Sus scrofa ASC Apoptosis-associated speck-like protein containing a CARD

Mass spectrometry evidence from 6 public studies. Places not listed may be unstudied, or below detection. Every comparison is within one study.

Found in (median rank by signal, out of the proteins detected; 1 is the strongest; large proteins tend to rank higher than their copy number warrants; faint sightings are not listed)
- jejunum — no. 500 of 3500 (1 study)
- jejunum — no. 310 of 1300 (1 study)
- jejunum (Sus scrofa domesticus with Porcine epidemic diarrhea virus) — no. 380 of 1300 (1 study)
- ileum — no. 690 of 3300 (1 study)
- duodenum — no. 720 of 3500 (1 study)
- distal colon — no. 890 of 3200 (1 study)
- small intestine submucosa — no. 670 of 1300 (1 study)
- proximal colon — no. 1300 of 3500 (1 study)
- lung — no. 1800 of 4600 (1 study)
- endometrium — no. 2000 of 5100 (1 study)
- stomach pylorus — no. 1900 of 3000 (1 study)

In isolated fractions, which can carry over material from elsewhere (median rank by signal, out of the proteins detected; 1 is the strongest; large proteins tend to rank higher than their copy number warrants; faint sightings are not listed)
- small intestine, decellularized extracellular matrix — no. 39 of 730 (1 study)
- small intestine, extracellular matrix — no. 98 of 700 (1 study)

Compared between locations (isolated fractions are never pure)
- jejunum vs proximal colon, in gastrointestinal mucus of adult pig: 1.6x higher (n=3)